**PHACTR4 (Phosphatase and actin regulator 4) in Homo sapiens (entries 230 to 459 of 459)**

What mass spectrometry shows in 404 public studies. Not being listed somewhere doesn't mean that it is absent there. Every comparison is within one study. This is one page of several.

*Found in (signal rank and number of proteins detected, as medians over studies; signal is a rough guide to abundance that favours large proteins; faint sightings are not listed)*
MDA-MB-231 cells	no. 5600 of 9300 (5 studies, 2700 to 5900)
HEK293 Flp-In cells	no. 5300 of 8400 (1 study)
MCF10A cells	no. 5000 of 7300 (4 studies, 4000 to 5300)
SK-MEL-2 cells	no. 5200 of 8000 (1 study)
liver endothelial cells	no. 5400 of 8400 (1 study)
SW1463 cells	no. 5400 of 8600 (1 study)
NALM-6 cells	no. 5300 of 8100 (1 study)
TT cells	no. 5300 of 8100 (1 study)
1BR3-hTERT cells	no. 5100 of 7400 (1 study)
PSN1 cells	no. 5600 of 8900 (1 study)
lung	no. 5800 of 9800 (2 studies, 5500 to 6200)
trophectoderm-like cells	no. 5500 of 8600 (1 study)
lung endothelial cells	no. 5500 of 8500 (1 study)
OPM-2 cells	no. 5400 of 8100 (1 study)
293T cells (Homo sapiens with Severe acute respiratory syndrome coronavirus 2)	no. 5300 of 7600 (1 study)
293T cells	no. 5300 of 7600 (1 study)
SK-MEL-147 cells	no. 5400 of 8000 (1 study)
Merkel cell carcinoma xenograft tumor (Homo sapiens with Mus musculus)	no. 6300 of 11000 (1 study)
cardiac endothelial cells	no. 5800 of 8400 (1 study)
blood outgrowth endothelial cells	no. 5800 of 8300 (1 study)
A549 cells (Homo sapiens with Influenza A virus)	no. 5900 of 8600 (1 study)

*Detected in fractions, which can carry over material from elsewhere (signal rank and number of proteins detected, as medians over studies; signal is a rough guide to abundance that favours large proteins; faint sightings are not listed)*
HEK293T cells, extracellular vesicles	no. 860 of 4200 (1 study)

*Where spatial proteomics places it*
cytosol	SGBS adipocytes, SGBS preadipocytes, A549 cells
cytosol, including cytoskeleton	HCC827 cells, U251 cells

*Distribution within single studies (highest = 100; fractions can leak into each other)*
haematopoietic and lymphoid cancer cell lines 100, liver cancer cell lines 80, bone cancer cell lines 77, kidney cancer cell lines 77, down to pleura cancer cell lines 34
HCC1569 cells 100, BT-549 cells 100, HCC70 cells 99, HCC1187 cells 76, down to SK-BR-3 cells 54
BT-549 cells 100, HCC1937 cells 77, MDA-MB-453 cells 65, SUM185PE cells 61, down to HCC2157 cells 42
UT-7 cells 100, RS4;11 cells 57, MM6 cells 35, SD-1 cells 32, down to MV4-11 cells 10
HEK293T cells 100, CAL-33 cells 83, SK-N-AS cells 60, Jurkat cells 46
HEK293T cells 100, U2OS cells 83, RPE1 cells 73, HCT116 cells 46
HuH-1 cells 100, Huh7 cells 99, HepG2 cells 66, Hep3B cells 62, down to SNU-182 cells 22
NCI-H2030 cells 100, K562 cells 90, BLM cells 76, A431 cells 71, down to SK-MEL-147 cells 37
HuH-1 cells 100, Huh7 cells 99, HepG2 cells 66, Hep3B cells 62, down to PH5CH-LTm cells 15
fractions of neural stem cells: cytosol 100, whole 80, nucleus 20

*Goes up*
IFN-beta deltaS13 10x vs mock — human A549 lung epithelial cells carrying an ISG15-promoter Renilla reporter (AIR cells) — 1.6× (n=3)
nsp15 H235A EndoU mutant vs wild-type SARS-CoV-2 (72 h) — human stem cell-derived lung alveolar type II epithelial cells — 1.7× (n=3)
nsp15 K290A EndoU mutant vs wild-type SARS-CoV-2 (72 h) — human stem cell-derived lung alveolar type II epithelial cells — 1.8× (n=3)
FBL knockdown vs scrambled control, 96 h — cultured human cells — 1.5× (n=3)
HSV-1 infection 36 h vs 0 h — human gingival fibroblasts cultured in vitro — 1.6× (n=3)
HSV-1 infection 48 h vs 0 h — human gingival fibroblasts cultured in vitro — 1.7× (n=3)
HSV-1 infection 72 h vs 0 h — human gingival fibroblasts cultured in vitro — 1.8× (n=3)
COX6B1 knockout vs wild type — human HEK293 cells — 1.6× (n=3)
TSPAN2 overexpression vs CD63 overexpression — extracellular vesicles from human HEK-293T cells — 3.8× (n=3)
HNF4A DNA-binding domain deletion vs wild type, at day 9 — hepatic progenitor cells (day 9 of differentiation) derived from human embryonic stem cells — quantified only in Day 9 DBD mutant (n=4)
HNF4A DNA-binding domain deletion vs wild type, at day 16 — immature hepatocytes (day 16 of differentiation) derived from human embryonic stem cells — 1.8× (n=4)
HCMV infection (48 h) vs mock, in wild-type cells — human HFF-1 foreskin fibroblasts — 2.7× (n=4)
HCMV infection (72 h) vs mock, in wild-type cells — human HFF-1 foreskin fibroblasts — 1.6× (n=4)
HCMV infection (48 h) vs mock, in ZAP knockout cells — human HFF-1 foreskin fibroblasts — 2.2× (n=4)
iPSC 201B7 vs parental dermal fibroblasts — human induced pluripotent stem cells 201B7 vs human dermal fibroblasts HDF1388 in culture — 2.2× (n=3)
activation for 18 h vs unstimulated — human Jurkat T cells — 2.3× (n=3)
TGF-β1 (48 h) vs untreated — culture medium of human kidney PDGFRβ+ mesenchymal cells — 1.5× (n=3)
TGF-β1 (72 h) vs untreated — culture medium of human kidney PDGFRβ+ mesenchymal cells — 1.8× (n=3)
TGF-β1 (96 h) vs untreated — culture medium of human kidney PDGFRβ+ mesenchymal cells — 2× (n=3)
day 15 of differentiation vs day 0, wild type — human LUHMES cells differentiated towards neurons in culture — 1.6× (n=3)
long-term zinc treatment vs untreated — human PC-3 prostate cancer cells — 2.3× (n=3)
day 3 vs day 0 of neuronal induction, 2D culture — human ReNcell neural stem cells differentiated into neurons — 1.5× (n=2)
day 8 vs day 0 of neuronal induction, 2D culture — human ReNcell neural stem cells differentiated into neurons — 2× (n=2)
40 nM bis-HTE-dd-cGAMP for 18 h vs untreated — human THP-1 monocytic cells — 1.7× (n=4)
heat-inactivated MVA (12 h) vs mock-infected (12 h) — PMA-differentiated human THP-1 macrophages — 2.2× (n=2)
temozolomide for 6 days vs untreated — human U251 glioblastoma cells under continuous temozolomide treatment — 1.5× (n=5)

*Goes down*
PeS-9 (4 µM, 48 h) vs DMSO vehicle — human 22Rv1 prostate cancer cells — 1.7× (n=3)
22Rv1 prostate cancer cells vs benign RWPE-1 cells, both in MEM — human 22Rv1 prostate cancer cells vs human RWPE-1 benign prostate epithelial cells — 1.8× (n=3)
EBV infection (2 days) vs uninfected — primary B cells isolated from human peripheral blood and cultured — 1.4× (n=3)
EBV infection (4 days) vs uninfected — primary B cells isolated from human peripheral blood and cultured — 1.5× (n=3)
cortical organoids (IDMA medium) vs undifferentiated iPSCs — 10-week cortical organoids differentiated from human induced pluripotent stem cells vs human induced pluripotent stem cells (UCLiOO017-A-1 line) — 16× (n=3)
Torin plus ATR inhibitor vs Torin alone — cultured human cells (FamB set) — 1.4× (n=4)
orthochromatic stage vs polychromatophilic stage — FACS-sorted erythroid cells from in vitro differentiation of human CD34+ hematopoietic stem and progenitor cells — 1.7× (n=4)
Barrett's esophagus vs normal esophagus — esophageal biopsies from humans — 1.8× (n=5)
TGFB1 (10 ng/mL, 48 h) vs untreated — human HCCLM3 hepatocellular carcinoma cells — 21× (n=3)
TSPAN3 overexpression vs CD63 overexpression — extracellular vesicles from human HEK-293T cells — 2.3× (n=3)
MG132 vs DMSO in complete medium — human HEK293T cells — 1.7× (n=4)
MG132 vs DMSO in cysteine-free medium — human HEK293T cells — 1.9× (n=4)
14 days on 2D polystyrene vs day 0 — CD34-positive hematopoietic stem cells from mobilized peripheral blood of healthy donors, expanded in vitro — 1.7× (n=4)
induced hepatocytes vs iPSCs, both control — induced hepatocytes differentiated from human iPSCs in culture vs human induced pluripotent stem cells — 1.9× (n=5)
JC polyomavirus infection (day 21) vs mock infection — small extracellular vesicles from the supernatant of human iPSC-derived astrocytes — 1.6× (n=4)
JC polyomavirus infection (day 28) vs mock infection — small extracellular vesicles from the supernatant of human iPSC-derived astrocytes — 1.8× (n=4)
day 60 vs day 5 of maturation, cTnC D65A mutant — human iPSC-derived cardiomyocytes — 11× (n=3)
HSV-1 (MOI 0.1, 5 days) vs mock infection — human iPSC-derived (KOLF2.1J) neurons differentiated for 21 days — 1.6× (n=3)
HSV-1 (MOI 1, 5 days) vs mock infection — human iPSC-derived (KOLF2.1J) neurons differentiated for 21 days — 1.7× (n=3)
day 7 of differentiation vs day 0 iPSCs — human Ff-I01 iPSCs differentiated into hepatocyte-like cells in 2D culture — 1.9× (n=3)
CTL019 CAR-T cells (3 days) vs no CAR-T cells, non-targeting control — human JeKo-1 mantle cell lymphoma cells with CRISPR activation — 2.7× (n=3)
chronic BRAF-inhibitor resistant vs parental, both DMSO-treated — human K029A melanoma cells — 1.3× (n=3)
PMA vs untreated, in SNORD127-inactivated cells — human K562 cells with SNORD127 gene inactivated — 1.7× (n=3)
PMA vs untreated, in SNORD98-inactivated cells — human K562 cells with SNORD98 gene inactivated — 1.5× (n=4)
PMA vs untreated, in SNORD91A-inactivated cells — human K562 cells with SNORD91A gene inactivated — 1.5× (n=4)
LNCaP prostate cancer cells vs benign RWPE-1 cells, both in MEM — human LNCaP prostate cancer cells vs human RWPE-1 benign prostate epithelial cells — 2.1× (n=3)
palbociclib (7 days) vs DMSO, in serum-containing medium — human MDA-MB-231 breast cancer cells — 1.4× (n=2)
palbociclib (7 days) vs DMSO, serum-free medium for the last 24 h — human MDA-MB-231 breast cancer cells — 1.4× (n=3)
retinoic acid then retinoic acid plus TPA in 10% FBS for 6 days vs undifferentiated — human SH-SY5Y neuroblastoma cells — 1.8× (n=3)

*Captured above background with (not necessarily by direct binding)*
CAR-BirA BioID vs control construct — streptavidin pull-downs from human 16HBE bronchial epithelial cells — quantified only in CAR-BirA (n=4)
wild-type KRAS PhastID pull-down vs no-bait control — PhastID proximity-labeling streptavidin pull-downs from human A549 cells — 16× (n=3)
KRAS G12C PhastID pull-down vs no-bait control — PhastID proximity-labeling streptavidin pull-downs from human A549 cells — 14× (n=3)
KRAS G12D PhastID pull-down vs no-bait control — PhastID proximity-labeling streptavidin pull-downs from human A549 cells — 9.6× (n=3)
KRAS G12V PhastID pull-down vs no-bait control — PhastID proximity-labeling streptavidin pull-downs from human A549 cells — 6× (n=3)
CD9-TurboID vs cytosolic TurboID, 30 min biotin — streptavidin pull-downs of biotinylated proteins from CD9-knockout human A549 lung epithelial cells — 17× (n=3)
CD9-TurboID vs cytosolic TurboID, 60 min biotin — streptavidin pull-downs of biotinylated proteins from CD9-knockout human A549 lung epithelial cells — 24× (n=3)
CD9-TurboID vs cytosolic TurboID, 240 min biotin — streptavidin pull-downs of biotinylated proteins from CD9-knockout human A549 lung epithelial cells — 18× (n=3)
Kir2.1 wild-type BioID vs transmembrane control BioID — BirA*-FLAG bait BioID streptavidin pull-downs from human Flp-In T-REx 293 cells — 3.6× (n=3)
AXL-BirA-HA pull-down vs BirA-HA alone, both not stimulated — BioID streptavidin pull-downs from human HEK293 cells — quantified only in AXL bait (n=3)
EPHB6-BirA*-FLAG pull-down vs YFP-BirA*-FLAG control — streptavidin pull-downs from human Flp-In T-REx HEK293 cells expressing BirA* fusion proteins, treated with tetracycline and biotin — 8.8× (n=3)
TurboID-CFTR WT pull-down vs non-transfected cells — streptavidin pull-downs of biotinylated proteins from human HEK293 cells — quantified only in TurboID-CFTR WT (n=4)
LYN-miniTurbo pull-down vs GFP-miniTurbo, both DMSO — streptavidin pull-downs of miniTurbo proximity labelling in human Flp-In T-REx 293 cells — 4.7× (n=3)
TurboID-TMEM192 vs cytosolic TurboID-NES, both after starvation and replenishment — streptavidin pull-downs of biotinylated proteins from human Flp-In T-REx 293 cells expressing TurboID fusions — 2.3× (n=3)
HDAC1-BirA* pull-down vs BirA*-NLS — streptavidin pull-downs from human HEK293T cells transiently expressing BirA* fusion proteins — 2.5× (n=3)
miniTurbo-CSNK1G1 (30 min biotin) vs miniTurbo-V5 alone (60 min biotin) — streptavidin pull-downs from human HEK293T cells — quantified only in CK1γ1 bait (n=3)
miniTurbo-CSNK1G3 (30 min biotin) vs miniTurbo-V5 alone (60 min biotin) — streptavidin pull-downs from human HEK293T cells — quantified only in CK1γ3 bait (n=3)
PSMA4-BirA* pull-down vs BirA* alone — streptavidin pull-downs from human HEK293T (Flp-In T-REx 293) cells with tetracycline-induced expression of the biotin ligase BirA*, grown with biotin — 3.2× (n=4)
PSMC2-BirA* pull-down vs BirA* alone — streptavidin pull-downs from human HEK293T (Flp-In T-REx 293) cells with tetracycline-induced expression of the biotin ligase BirA*, grown with biotin — 5.7× (n=4)
EPHA2-BirA*-FLAG BioID vs YFP-BirA*-FLAG control — streptavidin pull-downs from human HEK293 T-REx cells expressing BirA*-FLAG fusions, induced with tetracycline and treated with biotin — 7.2× (n=3)
BirA-alpha-catenin pull-down vs BirA empty vector — streptavidin pull-downs from human HLF hepatocellular carcinoma cells expressing doxycycline-induced BirA-tagged proteins — 8.2× (n=3)
Kv1.3-TurboID fusion pull-down vs non-TurboID control pull-down — streptavidin pull-downs of biotinylated proteins from human Jurkat T cells — quantified only in Kv1.3-TurboID (n=3)
TYK2-TurboID vs TurboID-GFP-NES, both with IFN-α2 for 20 min — streptavidin pull-downs of biotinylated proteins from human MRC-5/hTERT lung fibroblasts expressing TurboID fusions — quantified only in TYK2 20 min (n=3)
Ac4GalNAz-labelled pull-down vs vehicle (DMSO) pull-down — streptavidin pull-downs of newly synthesized extracellular matrix proteins from human NCI-H358 lung carcinoma cell tumoroids — quantified only in tumoroid Ac4GalNAz (n=4)
FRS2-APEX2 pull-down vs FRS2-mNeonGreen no-APEX control, in serum-free medium — streptavidin pull-downs of biotin-phenol-labeled proteins from human UW228 medulloblastoma cells expressing FRS2 fusions — quantified only in APEX2 serum-free (n=3)

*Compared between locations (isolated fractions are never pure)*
nucleus vs cytosol, resting cells — Homo sapiens CD4+ T cells — 3.1× lower (n=3)
membrane/organelle fraction vs cytosol, resting cells — Homo sapiens CD4+ T cells — 2.4× lower (n=3)
fibroblasts vs iPSCs — Homo sapiens — 1.4× lower (n=3)
foreskin fibroblasts vs HS980 embryonic stem cells — Homo sapiens — 1.5× lower (n=3)
HCT116 vs HCT15 cells, both with BSA vehicle — Homo sapiens — 1.9× lower (n=6)
HepG2 cells vs PH5CH hepatocytes — Homo sapiens — 2.3× higher (n=3)
HLE cells vs PH5CH hepatocytes — Homo sapiens — 2× higher (n=3)
30,000 g pellet vs 10,000 g pellet — extracellular vesicles from conditioned medium of human Jurkat cells — 1.7× higher (n=3)
100,000 g pellet vs 10,000 g pellet — extracellular vesicles from conditioned medium of human Jurkat cells — 2.1× higher (n=3)
KURAMOCHI vs OVSAHO cells — Homo sapiens — 1.9× lower (n=6)
nucleus vs whole cell input — human neural stem cells — 3.5× lower (n=4)
nucleus vs cytosol — human neural stem cells — 4.8× lower (n=4)
RKO cells vs iPSCs — Homo sapiens — 1.6× lower (n=3)

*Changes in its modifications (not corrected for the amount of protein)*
S116 phosphorylation (Q8IZ21): vvDD-IL2 vaccinia virus infection vs mock — human PANC-1 pancreatic carcinoma cells — 1.4× higher (n=4)
S117 phosphorylation (Q8IZ21): CRP-XL (10 µg/ml, 5 min) vs resting — washed blood platelets from healthy adult volunteers — 3.3× higher (n=5)
S118 phosphorylation (Q8IZ21): okadaic acid vs untreated — human retinal pigment epithelial cells — 1.6× lower (n=3)
S118 phosphorylation (Q8IZ21): DYRK1A(WT)-SFB overexpression vs parental — human RPE-1 retinal pigment epithelial cells — 1.3× higher (n=4)
S118 phosphorylation (Q8IZ21): kinase-dead DYRK1A(K188R)-SFB vs wild-type DYRK1A-SFB overexpression — human RPE-1 retinal pigment epithelial cells — 1.5× lower (n=4)
S118 phosphorylation (Q8IZ21): 2 µM rosiglitazone vs solvent control — differentiated human SGBS adipocytes at day 12 — 2.4× higher (n=4)
S118 phosphorylation (Q8IZ21): differentiated adipocytes (solvent) vs preadipocytes — differentiated human SGBS adipocytes at day 12 vs human SGBS preadipocytes — 4.8× lower (n=4)
S118 phosphorylation (Q8IZ21): 8 days vs 0 min of differentiation — human pluripotent stem cells differentiating into cerebral organoids — 1.5× higher (n=4)
S118 phosphorylation (Q8IZ21): 10 µM ALGERNON (72 h) vs untreated — human U251 glioblastoma cells — 2.3× lower (n=4)
S131 phosphorylation (Q8IZ21): 30 min anti-IgM stimulation vs unstimulated, both with DMSO solvent — human BL-2 Burkitt lymphoma cells — 1.5× higher (n=2)
S131 phosphorylation (Q8IZ21): Salmonella infection (2 h) vs uninfected — human HCT116 cells — 2.1× lower (n=3)
S131 phosphorylation (Q8IZ21): doxycycline-induced KRAS G12D vs vehicle — human iPSC-derived alveolar epithelial type 2 cells carrying doxycycline-inducible KRAS G12D — 1.3× lower (n=4)
S131 phosphorylation (Q8IZ21): SCF (8 min) vs untreated — human skin-derived mast cells cultured from skin — 4.4× higher (n=3)
S147 phosphorylation (Q8IZ21): 10% serum (10 min) vs untreated — human BT-474 cells — 5.2× higher (n=4)
S147 phosphorylation (Q8IZ21): 10% serum (10 min) vs untreated — human DLD-1 cells — 26× higher (n=4)
S147 phosphorylation (Q8IZ21): 10% serum (10 min) vs untreated — human HaCaT cells — 180× higher (n=4)
S147 phosphorylation (Q8IZ21): Salmonella infection (30 min) vs uninfected — human HCT116 cells — 3.6× lower (n=3)
S147 phosphorylation (Q8IZ21): Salmonella infection (2 h) vs uninfected — human HCT116 cells — 2.9× lower (n=3)
S147 phosphorylation (Q8IZ21): 10% serum (10 min) vs untreated — human HepG2 cells — 19× higher (n=4)
S147 phosphorylation (Q8IZ21): 10% serum (10 min) vs untreated — human ML-1 cells — 12× higher (n=4)
S147 phosphorylation (Q8IZ21): SCF (8 min) vs untreated — human skin-derived mast cells cultured from skin — quantified only in SCF 8 min (n=3)
S147 phosphorylation (Q8IZ21): SCF (8 min) vs untreated — human skin-derived mast cells cultured from foreskin tissue — quantified only in SCF 8 min (n=3)
S150 phosphorylation (Q8IZ21): 10% serum (10 min) vs untreated — human BT-474 cells — 54× lower (n=4)
S150 phosphorylation (Q8IZ21): Salmonella infection (30 min) vs uninfected — human HCT116 cells — 3.6× lower (n=3)
S150 phosphorylation (Q8IZ21): Salmonella infection (2 h) vs uninfected — human HCT116 cells — 2.9× lower (n=3)
S150 phosphorylation (Q8IZ21): SCF (8 min) vs untreated — human skin-derived mast cells cultured from skin — quantified only in SCF 8 min (n=3)
S150 phosphorylation (Q8IZ21): SCF (30 min) vs untreated — human skin-derived mast cells cultured from skin — quantified only in SCF 30 min (n=3)
S150 phosphorylation (Q8IZ21): SCF (8 min) vs untreated — human skin-derived mast cells cultured from foreskin tissue — quantified only in SCF 8 min (n=3)
S150 phosphorylation (Q8IZ21): SCF (30 min) vs untreated — human skin-derived mast cells cultured from foreskin tissue — quantified only in SCF 30 min (n=3)
S154 phosphorylation (Q8IZ21): 10% serum (10 min) vs untreated — human HaCaT cells — 16× higher (n=4)
S176 phosphorylation (Q8IZ21): 10% serum (10 min) vs untreated — human HaCaT cells — 1.5× lower (n=4)
S176 phosphorylation (Q8IZ21): 1 day vs 0 min of differentiation — human pluripotent stem cells differentiating into cerebral organoids — 1.4× higher (n=4)
S176 phosphorylation (Q8IZ21): 4 days vs 0 min of differentiation — human pluripotent stem cells differentiating into cerebral organoids — 2.2× higher (n=4)
S176 phosphorylation (Q8IZ21): 8 days vs 0 min of differentiation — human pluripotent stem cells differentiating into cerebral organoids — 2.3× higher (n=4)
S177 phosphorylation (Q8IZ21): 4 days vs 0 min of differentiation — human pluripotent stem cells differentiating into cerebral organoids — 2.1× higher (n=4)
S177 phosphorylation (Q8IZ21): 8 days vs 0 min of differentiation — human pluripotent stem cells differentiating into cerebral organoids — 2× higher (n=4)
S270 phosphorylation (Q8IZ21): 10% serum (10 min) vs untreated — human cardiac myocytes (HCM) in culture — 3.8× higher (n=4)
S270 phosphorylation (Q8IZ21): 10% serum (10 min) vs untreated — human DLD-1 cells — 2.3× higher (n=4)
S270 phosphorylation (Q8IZ21): 10% serum (10 min) vs untreated — human HaCaT cells — 2.8× higher (n=4)
S270 phosphorylation (Q8IZ21): 10% serum (10 min) vs untreated — human HepG2 cells — 1.6× higher (n=4)
S270 phosphorylation (Q8IZ21): 10% serum (10 min) vs untreated — human MIA PaCa-2 cells — 1.9× higher (n=4)
S270 phosphorylation (Q8IZ21): cisplatin for 24 h vs untreated, V5-CT45 cells — human OVCAR5 ovarian cancer cells — 3.4× lower (n=4)
S283 phosphorylation (Q8IZ21): brigatinib (2.5 µM, 24 h) vs untreated — human OVCAR-8 ovarian cancer cells — 1.9× higher (n=3)
S291 phosphorylation (Q8IZ21): 10% serum (10 min) vs untreated — human cardiac myocytes (HCM) in culture — 2.7× lower (n=4)
S291 phosphorylation (Q8IZ21): 10% serum (10 min) vs untreated — human DLD-1 cells — 2.1× lower (n=4)
S291 phosphorylation (Q8IZ21): 10% serum (10 min) vs untreated — human HaCaT cells — 3.6× lower (n=4)
S339 phosphorylation (Q8IZ21): 10% serum (10 min) vs untreated — human BT-474 cells — 2.7× higher (n=4)
S339 phosphorylation (Q8IZ21): 10% serum (10 min) vs untreated — human DLD-1 cells — 31× higher (n=4)
S339 phosphorylation (Q8IZ21): 10% serum (10 min) vs untreated — human HepG2 cells — 4.1× higher (n=4)
S339 phosphorylation (Q8IZ21): 10% serum (10 min) vs untreated — human ML-1 cells — 8.3× higher (n=4)
S342 phosphorylation (Q8IZ21): CRP-XL (10 µg/ml, 5 min) vs resting — washed blood platelets from healthy adult volunteers — 1.7× lower (n=5)
S342 phosphorylation (Q8IZ21): SCF (30 min) vs untreated — human skin-derived mast cells cultured from skin — quantified only in SCF 30 min (n=3)
S342 phosphorylation (Q8IZ21): SCF (30 min) vs untreated — human skin-derived mast cells cultured from foreskin tissue — quantified only in SCF 30 min (n=3)
S344 phosphorylation (Q8IZ21): 10% serum (10 min) vs untreated — human HaCaT cells — 3.6× lower (n=4)
S344 and/or T358 phosphorylation (Q8IZ21): 10 µM ALGERNON (72 h) vs untreated — human U251 glioblastoma cells — 2.2× lower (n=4)
S427 phosphorylation (Q8IZ21): 10% serum (10 min) vs untreated — human BT-474 cells — 2.5× higher (n=4)
S427 phosphorylation (Q8IZ21): 10% serum (10 min) vs untreated — human cardiac myocytes (HCM) in culture — 4.1× higher (n=4)
S427 phosphorylation (Q8IZ21): 10% serum (10 min) vs untreated — human DLD-1 cells — 3.8× higher (n=4)
S427 phosphorylation (Q8IZ21): 10% serum (10 min) vs untreated — human HaCaT cells — 4.5× higher (n=4)
S427 phosphorylation (Q8IZ21): 10% serum (10 min) vs untreated — human HepG2 cells — 1.9× higher (n=4)
S427 phosphorylation (Q8IZ21): 10% serum (10 min) vs untreated — human MIA PaCa-2 cells — 2.2× higher (n=4)
S427 phosphorylation (Q8IZ21): 10% serum (10 min) vs untreated — human ML-1 cells — 4× higher (n=4)
S427 phosphorylation (Q8IZ21): vvDD-IL2 vaccinia virus infection vs mock — human PANC-1 pancreatic carcinoma cells — 1.5× higher (n=4)
S443 phosphorylation (Q8IZ21): CRP-XL (10 µg/ml, 5 min) vs resting — washed blood platelets from healthy adult volunteers — 1.5× lower (n=5)
S464 phosphorylation (Q8IZ21): hypoxia and glucose deprivation vs normoxia and glucose-replete — human 5637 bladder cancer cells — 3.4× higher (n=3)
S464 phosphorylation (Q8IZ21): ionizing irradiation vs not irradiated, RICTOR knockdown — human ACHN kidney cancer cells with RICTOR shRNA — 12× higher (n=4)
S464 phosphorylation (Q8IZ21): 30 min anti-IgM stimulation vs unstimulated, both with DMSO solvent — human BL-2 Burkitt lymphoma cells — 1.3× higher (n=2)
S464 phosphorylation (Q8IZ21): 4 days vs 0 min of differentiation — human pluripotent stem cells differentiating into cerebral organoids — 1.5× higher (n=4)
S464 phosphorylation (Q8IZ21): 8 days vs 0 min of differentiation — human pluripotent stem cells differentiating into cerebral organoids — 1.4× higher (n=4)
S464 phosphorylation (Q8IZ21): 10 µM L41 (72 h) vs untreated — human U251 glioblastoma cells — 1.6× higher (n=4)
S464 phosphorylation (Q8IZ21): 10 µM ALGERNON (72 h) vs untreated — human U251 glioblastoma cells — 1.8× lower (n=4)
S557 phosphorylation (Q8IZ21): 10% serum (10 min) vs untreated — human ML-1 cells — 1.7× lower (n=4)
S590 phosphorylation (Q8IZ21): 30 min anti-IgM stimulation vs unstimulated, both with DMSO solvent — human BL-2 Burkitt lymphoma cells — 1.6× higher (n=2)
S590 phosphorylation (Q8IZ21): 10% serum (10 min) vs untreated — human cardiac myocytes (HCM) in culture — 2.6× higher (n=4)
S590 phosphorylation (Q8IZ21): 10% serum (10 min) vs untreated — human DLD-1 cells — 2× higher (n=4)
S590 phosphorylation (Q8IZ21): 10% serum (10 min) vs untreated — human HaCaT cells — 4.2× higher (n=4)
S590 phosphorylation (Q8IZ21): 10% serum (10 min) vs untreated — human HepG2 cells — 2.1× higher (n=4)
S590 phosphorylation (Q8IZ21): 10% serum (10 min) vs untreated — human ML-1 cells — 2.8× higher (n=4)
S590 phosphorylation (Q8IZ21): vvDD-IL2 vaccinia virus infection vs mock — human PANC-1 pancreatic carcinoma cells — 1.4× higher (n=4)
S590 phosphorylation (Q8IZ21): DYRK1A(WT)-SFB overexpression vs parental — human RPE-1 retinal pigment epithelial cells — 1.3× higher (n=4)
S590 phosphorylation (Q8IZ21): 2 µM rosiglitazone vs solvent control — differentiated human SGBS adipocytes at day 12 — 1.5× higher (n=4)
S590 phosphorylation (Q8IZ21): differentiated adipocytes (solvent) vs preadipocytes — differentiated human SGBS adipocytes at day 12 vs human SGBS preadipocytes — 2× lower (n=4)
S590 phosphorylation (Q8IZ21): SCF (8 min) vs untreated — human skin-derived mast cells cultured from skin — quantified only in SCF 8 min (n=3)
S590 phosphorylation (Q8IZ21): 4 days vs 0 min of differentiation — human pluripotent stem cells differentiating into cerebral organoids — 1.6× higher (n=4)
S590 phosphorylation (Q8IZ21): 8 days vs 0 min of differentiation — human pluripotent stem cells differentiating into cerebral organoids — 2× higher (n=4)
S628 phosphorylation (Q8IZ21): 10% serum (10 min) vs untreated — human cardiac myocytes (HCM) in culture — 2.1× higher (n=4)
S628 phosphorylation (Q8IZ21): 10% serum (10 min) vs untreated — human HaCaT cells — 3.1× higher (n=4)
S628 phosphorylation (Q8IZ21): 10% serum (10 min) vs untreated — human HepG2 cells — 1.8× higher (n=4)
S628 phosphorylation (Q8IZ21): 10% serum (10 min) vs untreated — human ML-1 cells — 2× higher (n=4)
S628 phosphorylation (Q8IZ21): 4 days vs 0 min of differentiation — human pluripotent stem cells differentiating into cerebral organoids — 1.8× higher (n=4)
S628 phosphorylation (Q8IZ21): 8 days vs 0 min of differentiation — human pluripotent stem cells differentiating into cerebral organoids — 2× higher (n=4)
S628 phosphorylation (Q8IZ21): LB-100 (4 µM, 12 h) vs untreated — human SW-480 colorectal adenocarcinoma cells — 2× higher (n=4)
T148 phosphorylation (Q8IZ21): SCF (30 min) vs untreated — human skin-derived mast cells cultured from skin — quantified only in SCF 30 min (n=3)
T148 phosphorylation (Q8IZ21): SCF (30 min) vs untreated — human skin-derived mast cells cultured from foreskin tissue — quantified only in SCF 30 min (n=3)
T226 phosphorylation (Q8IZ21): 10% serum (10 min) vs untreated — human cardiac myocytes (HCM) in culture — 6.7× lower (n=4)
T226 phosphorylation (Q8IZ21): 10% serum (10 min) vs untreated — human DLD-1 cells — 1.7× lower (n=4)
T226 phosphorylation (Q8IZ21): 10% serum (10 min) vs untreated — human ML-1 cells — 3.3× lower (n=4)
T226 phosphorylation (Q8IZ21): vvDD-IL2 vaccinia virus infection vs mock — human PANC-1 pancreatic carcinoma cells — 1.6× lower (n=4)
T285 phosphorylation (Q8IZ21): brigatinib (2.5 µM, 24 h) vs untreated — human OVCAR-8 ovarian cancer cells — 1.7× higher (n=3)
T358 phosphorylation (Q8IZ21): 30 min anti-IgM stimulation vs unstimulated, both with DMSO solvent — human BL-2 Burkitt lymphoma cells — 1.6× lower (n=2)
T358 phosphorylation (Q8IZ21): 8 days vs 0 min of differentiation — human pluripotent stem cells differentiating into cerebral organoids — 1.4× higher (n=4)
T468 phosphorylation (Q8IZ21): 8 days vs 0 min of differentiation — human pluripotent stem cells differentiating into cerebral organoids — 1.4× higher (n=4)
T584 phosphorylation (Q8IZ21): 10% serum (10 min) vs untreated — human ML-1 cells — 1.7× lower (n=4)